# IXR1 – Intrastrand cross-link recognition protein in Saccharomyces cerevisiae

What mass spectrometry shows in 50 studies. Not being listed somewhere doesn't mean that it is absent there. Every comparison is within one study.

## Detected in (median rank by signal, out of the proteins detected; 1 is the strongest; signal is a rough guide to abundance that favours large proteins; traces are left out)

colonies; no. 1400 of 2500 (1 study)
cultured cells; no. 1800 of 3600 (44 studies, middle half 1400 to 2200)

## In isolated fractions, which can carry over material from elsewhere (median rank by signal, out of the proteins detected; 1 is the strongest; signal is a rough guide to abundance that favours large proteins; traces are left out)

cultured cells, chromatin; no. 620 of 4600 (1 study)
cultured cells, nucleus; no. 550 of 3300 (1 study)

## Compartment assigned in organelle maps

nucleus; yeast cells

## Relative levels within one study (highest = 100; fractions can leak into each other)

fractions of cultured cells: whole 100, crude membranes 36, carbonate-washed membranes 21, ER membranes, Rtn1 immunoisolation 11

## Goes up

Saccharomyces cerevisiae chemostat cultures at dilution rate 0.2 per hour | nitrogen limitation (C/N 50) vs carbon limitation | 1.4x (n=2)

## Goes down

wild-type Saccharomyces cerevisiae cells grown in SCD medium | tunicamycin (4 h) vs untreated | 1.7x (n=4)
chromatin fraction of alpha-factor G1-arrested Saccharomyces cerevisiae cells | Zeocin vs untreated, in wild-type cells | 1.7x (n=3)

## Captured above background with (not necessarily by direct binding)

pull-downs with DNA baits from soluble protein extracts of wild-type Saccharomyces cerevisiae cells | telomeric DNA bait vs control DNA bait pull-down | 2x (n=4)